**KCNMA1 (Calcium-activated potassium channel subunit alpha-1) in Sus scrofa**

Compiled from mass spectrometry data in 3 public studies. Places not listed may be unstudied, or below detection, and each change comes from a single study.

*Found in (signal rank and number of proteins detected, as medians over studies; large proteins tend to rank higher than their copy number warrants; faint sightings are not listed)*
• caudate nucleus	rank 950 of 5100 (1 study)
• cerebral cortex	rank 2700 of 4600 (1 study)
• pancreas	rank 3500 of 6000 (1 study)
• pituitary gland	rank 4100 of 6400 (1 study)